Plasmodium falciparum PF3D7_0928600 (Uncharacterized protein) [Q8I2M3]

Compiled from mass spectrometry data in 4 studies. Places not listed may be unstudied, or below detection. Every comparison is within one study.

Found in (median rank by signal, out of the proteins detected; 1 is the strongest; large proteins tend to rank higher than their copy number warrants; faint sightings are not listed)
cultured cells — #1200 of 3500 (1 study)
gametocytes — #1800 of 4300 (1 study)
cultured cells (Plasmodium falciparum with Homo sapiens) — #1500 of 2600 (1 study)
asexual blood stage (Plasmodium falciparum with Homo sapiens) — #2400 of 5900 (1 study)

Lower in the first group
DPL deletion vs wild type, day 6 [Plasmodium falciparum IGP2 gametocytes in cultured human red blood cells]: 1.7× (n=4)
DPL deletion vs wild type, day 9 [Plasmodium falciparum IGP2 gametocytes in cultured human red blood cells]: 2× (n=4)
DPL deletion vs wild type, day 12 [Plasmodium falciparum IGP2 gametocytes in cultured human red blood cells]: 1.5× (n=4)